# ERP2 (Protein ERP2) in Saccharomyces cerevisiae

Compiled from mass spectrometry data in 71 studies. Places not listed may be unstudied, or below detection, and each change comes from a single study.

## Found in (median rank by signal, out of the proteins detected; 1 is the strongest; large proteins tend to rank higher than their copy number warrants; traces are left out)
• cultured cells [rank 1300 of 3400 (60 studies, middle half 1000 to 1700)]
• colonies [rank 1400 of 2500 (1 study)]

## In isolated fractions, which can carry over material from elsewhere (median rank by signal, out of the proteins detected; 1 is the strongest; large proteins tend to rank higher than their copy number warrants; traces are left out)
• cultured cells, 12,000 g pellet [rank 210 of 3600 (1 study)]
• cultured cells, 24,000 g pellet [rank 220 of 3400 (1 study)]
• cultured cells, 6,000 g pellet [rank 240 of 4000 (1 study)]
• cultured cells, 1,000 g pellet [rank 330 of 3900 (1 study)]
• cultured cells, 78,000 g pellet [rank 320 of 2800 (1 study)]
• cultured cells, 3,000 g pellet [rank 410 of 3900 (1 study)]
• cultured cells, nucleus [rank 440 of 3300 (1 study)]
• cultured cells, vacuolar membrane [rank 470 of 2600 (1 study)]
• cultured cells, ER membranes, Elo3 immunoisolation [rank 420 of 2100 (1 study)]
• cultured cells, vacuoles [rank 470 of 2000 (2 studies, 340 to 590)]
• cultured cells, ER membranes, Rtn1 immunoisolation [rank 440 of 1600 (1 study)]
• cultured cells, insoluble fraction [rank 670 of 3000 (2 studies, 580 to 760)]
• cultured cells, mitochondria [rank 670 of 2900 (4 studies, 470 to 740)]
• cultured cells, carbonate-washed membranes [rank 850 of 2900 (1 study)]

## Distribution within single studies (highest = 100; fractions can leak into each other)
• fractions of cultured cells: ER membranes, Rtn1 immunoisolation 100, carbonate-washed membranes 34, crude membranes 15, whole 5
• fractions of cultured cells: 6,000 g pellet 100, 1,000 g pellet 98, 12,000 g pellet 96, 24,000 g pellet 84, down to cytosol 3

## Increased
• tunicamycin (4 h) vs untreated — wild-type Saccharomyces cerevisiae cells grown in SCD medium — 1.7× (n=4)
• tunicamycin (4 h) vs untreated, in rpn4 deletion cells — wild-type Saccharomyces cerevisiae cells grown in SCD medium — 1.6× (n=4)
• 8 mM DTT (2 h) vs untreated — whole-cell homogenate of Saccharomyces cerevisiae (strain SSY122) cells grown in SCD medium — 2.7× (n=3)
• 2 ug/ml tunicamycin (3 h) vs untreated — whole-cell homogenate of Saccharomyces cerevisiae (strain SSY122) cells grown in SCD medium — 1.9× (n=3)

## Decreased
• nitrogen limitation (C/N 50) vs carbon limitation — Saccharomyces cerevisiae chemostat cultures at dilution rate 0.2 per hour — 1.5× (n=2)
• two-compartment scale-down system with glucose gradients vs single well-mixed chemostat — glucose-limited chemostat cultures of Saccharomyces cerevisiae CEN.PK113-7D — 2.1× (n=18)
• 42 °C for 60 min vs 25 °C, Hsf1-depleted Msn2/4-deleted cells — Saccharomyces cerevisiae cells — 1.7× (n=3)
• desiccated and rehydrated soluble fraction vs total lysate — clarified lysate of Saccharomyces cerevisiae BY4742 cells from log-phase culture — 4.1× (n=3)

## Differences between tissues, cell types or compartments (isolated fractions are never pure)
• Elo3-isolated ER membranes vs whole cell lysate — Saccharomyces cerevisiae cells expressing Elo3 bait grown in SCD complete medium — 23× higher (n=3)
• Rtn1-isolated ER membranes vs whole cell lysate — Saccharomyces cerevisiae cells expressing Rtn1 bait grown in SCD complete medium — 20× higher (n=3)